== alkyl-dihydroxyacetone phosphate synthase (Tb927.6.1500) in Trypanosoma brucei ==

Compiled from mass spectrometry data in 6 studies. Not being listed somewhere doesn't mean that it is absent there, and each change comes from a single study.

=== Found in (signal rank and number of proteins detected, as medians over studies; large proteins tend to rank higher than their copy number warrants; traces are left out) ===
• cultured cells; no. 990 of 3700 (4 studies, 470 to 1300)
• bloodstream form; no. 1500 of 3900 (1 study)

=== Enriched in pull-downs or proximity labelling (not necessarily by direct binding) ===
• anti-GFP pull-downs from cryomilled Trypanosoma brucei cells; TbVPS23 pull-down vs untagged control pull-down: 3.5x (n=2)